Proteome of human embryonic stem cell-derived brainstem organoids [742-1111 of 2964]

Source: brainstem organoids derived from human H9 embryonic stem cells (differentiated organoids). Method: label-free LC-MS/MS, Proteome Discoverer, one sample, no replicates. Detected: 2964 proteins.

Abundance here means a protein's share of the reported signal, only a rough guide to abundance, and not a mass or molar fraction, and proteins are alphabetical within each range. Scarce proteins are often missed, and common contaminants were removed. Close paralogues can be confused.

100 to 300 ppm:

- ABAT
- ACAA2
- ACAT1
- ACIN1
- AHCYL1
- AIMP1
- AK1
- ALDH6A1
- APEH
- ARHGDIA
- ARPC5
- ATP5F1E
- BACC1
- BCAT1
- BLMH
- BLVRB
- CAMK2D
- CAPRIN1
- CBS
- CBX1
- CDC37
- CHCHD3
- CHORDC1
- CIRBP
- CLTA
- CMPK1
- CNN2
- COLGALT1
- COPB2
- CORO1B
- CPNE1
- CPSF6
- CYB5R3
- DDX23
- DDX46
- DDX6
- DEK
- EMD
- ENAH
- FEN1
- FKBP10
- G6PD
- GFPT1
- GSN
- GSS
- HEXB
- HNRNPH2
- KARS1
- LAMP1
- LASP1
- LLGL1
- MAGOHB
- MAT2B
- MCM3
- MCM5
- ME2
- MTA1
- MTCH2
- MTPN
- NAMPT
- NCAM1
- NUP93
- PABPC4
- PFDN6
- PPAT
- PRKAR2A
- PSMB2
- QDPR
- RAE1
- RANBP2
- RAP1B
- SDHA
- SEC23A
- SERBP1
- SLC25A13
- SNRNP40
- TCERG1
- TIA1
- TMSB10
- TMSB4X
- TPM3
- TUBB4A
- UBQLN4
- USP14
- VCAN

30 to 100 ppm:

- AASS
- ABCE1
- ABCF1
- ACACA
- ADNP
- ADSS2
- AGRN
- AHSA1
- AIMP2
- AK3
- ALDH16A1
- ALDH1B1
- ALDOC
- ANP32E
- AP2A1
- AP2M1
- APRT
- ARID1A
- ARL6IP1
- ARPC4
- ASMTL
- ASNS
- ATAD3B
- ATP1A3
- ATP1B3
- ATP2B4
- ATP5F1D
- ATP5PF
- ATP6V1H
- ATXN2L
- BAG6
- BASP1
- BTF3
- CAPZA2
- CARHSP1
- CARS1
- CASP3
- CDV3
- CHERP
- CHMP4B
- CHTOP
- CLNS1A
- CNPY2
- COPE
- COPS2
- COPS6
- COPS8
- COX6B1
- CPSF7
- CRKL
- CSDE1
- CSRP2
- CSTF1
- CSTF2T
- CTBP2
- CTTN
- CUTA
- CYC1
- CYCS
- CYFIP1
- DAZAP1
- DBNL
- DCAF7
- DCLK1
- DCXR
- DDX19A
- DDX42
- DDX50
- DLAT
- DNAJA2
- DNAJB1
- DNAJC8
- DNM2
- DPY30
- DUT
- DYNC1LI1
- DYNLRB1
- EDF1
- EIF2S1
- EIF3E
- EIF3H
- EIF3L
- EIF4G2
- EIF5
- ELAVL3
- EPB41
- ERH
- ESYT1
- FABP7
- FDFT1
- FDPS
- FKBP2
- FKBP8
- FTH1
- FTL
- GALNT2
- GATAD2A
- GATD3A/GATD3B
- GET3
- GLDC
- GLG1
- GPX1
- GSR
- GSTM2
- GSTO1
- H2BC18
- H3-3A
- HDGFL2
- HINT2
- HMGCS1
- HSPA4L
- IGF2R
- IPO7
- IQGAP1
- IRGQ
- IST1
- KGD4
- KTN1
- KYAT3
- LAMTOR1
- LAP3
- LBR
- LDHA
- LGALS3BP
- LMNA
- LONP1
- LRP1
- LSM7
- LSS
- LYPLA1
- MAN2B1
- MANF
- MAP1LC3B2
- MAP2K2
- MARCKSL1
- MFAP2
- MOGS
- MPST
- MRPL12
- MRPL16
- MTA2
- MYDGF
- MYG1
- MYL12B
- NAGA
- NAP1L4
- NAPA
- NCLN
- NDUFS1
- NEDD8
- NIT1
- NOLC1
- NOP2
- NRAS
- NUCB1
- NUCKS1
- NUP155
- OAT
- OGA
- OGDH
- OXCT1
- PCCA
- PDAP1
- PDCD5
- PDXK
- PFDN1
- PFDN5
- PFKL
- PGM3
- PGRMC2
- PIN1
- PLD3
- PLPBP
- PLRG1
- PNN
- POLDIP3
- POLR2A
- POLR2B
- POTEE
- PPIL1
- PPM1G
- PPP2CB
- PPT1
- PRCP
- PRKACA
- PRKAR1A
- PRKRA
- PRMT5
- PRPF4
- PRPF6
- PRPSAP2
- PSMB7
- PSMD8
- PSME2
- PTBP2
- QKI
- RAB14
- RAB18
- RAB1B
- RAB6B
- RAD23B
- RALA
- RBM3
- RCC1
- RDX
- RIDA
- RPA3
- RPL36A
- RPL37A
- RPRD1B
- RPUSD3
- RRBP1
- RTRAF
- SAR1A
- SART1
- SART3
- SCCPDH
- SDCBP
- SEC22B
- SEC61B
- SELENOH
- SEPHS1
- SF3A2
- SF3A3
- SH3BGRL
- SH3BGRL3
- SH3GL1
- SLC25A1
- SLC25A24
- SLC25A6
- SLC2A1
- SLIRP
- SLTM
- SMARCB1
- SMARCE1
- SMCHD1
- SNX3
- SRP72
- SRRM1
- SRSF10
- SRSF5
- STX7
- STXBP1
- SUCLG1
- SUGT1
- TAF15
- TCOF1
- TFAM
- TFRC
- THYN1
- TJP1
- TMED7
- TMED9
- TMEM43
- TMOD3
- TMX1
- TP53BP1
- TPD52L2
- TPP2
- TPPP3
- TRA2A
- TRMT112
- TSN
- TUBB6
- TXNDC12
- TXNDC17
- U2AF1
- UBA3
- UBAP2L
- UBE2M
- UBE2V2
- UBQLN1
- UBTF
- UBXN1
- UQCRFS1P1
- VBP1
- VDAC3
- VPS29
- VTA1
- WBP11
- WDR77
- XPNPEP1
- XRN2
- YAP1
- ZYX